## Mus musculus Potassium-transporting ATPase subunit beta (Atp4b)

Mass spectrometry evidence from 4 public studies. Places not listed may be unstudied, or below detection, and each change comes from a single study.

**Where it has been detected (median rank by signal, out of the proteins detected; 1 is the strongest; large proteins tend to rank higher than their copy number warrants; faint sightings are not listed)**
- gastric epithelial cells; rank 43 of 4400 (1 study)
- stomach; rank 58 of 7700 (3 studies, 32 to 270)

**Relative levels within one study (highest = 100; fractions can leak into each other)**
- stomach 100